**Homo sapiens THAP domain-containing protein 5 (THAP5)**

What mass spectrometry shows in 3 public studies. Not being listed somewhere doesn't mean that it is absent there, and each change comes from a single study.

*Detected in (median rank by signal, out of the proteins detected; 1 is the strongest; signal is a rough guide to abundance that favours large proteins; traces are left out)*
- hCMEC/D3 cells	#1100 of 3200 (1 study)
- dental pulp stem cells	#1500 of 4400 (1 study)

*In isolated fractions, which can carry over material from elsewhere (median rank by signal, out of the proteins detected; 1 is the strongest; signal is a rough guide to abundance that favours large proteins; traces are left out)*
- K562 cells, lysosomal insoluble fraction	#610 of 3600 (1 study)

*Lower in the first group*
- ATP6V1E1 knockdown vs non-targeting control — lysosomes isolated by Lyso-IP from human K562 CRISPRi cells (total lysosomal extract) — 1.5-fold (n=3)